== Osbpl2 Oxysterol-binding protein, Rattus norvegicus ==

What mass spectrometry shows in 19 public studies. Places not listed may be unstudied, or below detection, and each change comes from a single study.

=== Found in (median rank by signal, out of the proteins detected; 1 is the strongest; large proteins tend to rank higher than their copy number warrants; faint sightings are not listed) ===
- hippocampus: rank 2600 of 5600 (5 studies, 2500 to 4100)
- frontal cortex: rank 2900 of 5800 (2 studies, 2500 to 3300)
- submandibular gland: rank 2700 of 4700 (1 study)
- medial prefrontal cortex: rank 2700 of 4500 (1 study)
- spinal cord: rank 3400 of 6700 (2 studies, 3000 to 3800)
- neurointermediate lobe of pituitary: rank 3800 of 7400 (2 studies)
- INS-1E cells: rank 4400 of 10000 (1 study)
- brain: rank 3500 of 5700 (2 studies, 2000 to 5000)
- heart: rank 4300 of 6700 (1 study)
- nucleus accumbens: rank 4100 of 5900 (2 studies, 3200 to 5100)
- cultured neuronal cells: rank 4300 of 6300 (1 study)

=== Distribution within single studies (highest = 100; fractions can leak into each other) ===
- fractions of INS-1E cells: cytoplasm 100, whole 43, nucleus 13, membranes 5

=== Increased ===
- membrane-enriched fraction of rat L6 myoblast cell line differentiated into myotubes | 3 days of differentiation vs undifferentiated myoblasts | 5.1× (n=3)
- membrane-enriched fraction of rat L6 myoblast cell line differentiated into myotubes | 7-day myotubes vs undifferentiated myoblasts | 18× (n=3)

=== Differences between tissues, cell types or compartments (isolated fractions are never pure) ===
- Rattus norvegicus INS-1E cells | cytoplasm vs total lysate | 1.8× higher (n=3)
- Rattus norvegicus INS-1E cells | membrane fraction vs total lysate | 9.2× lower (n=3)
- Rattus norvegicus INS-1E cells | nucleus vs total lysate | 3.5× lower (n=3)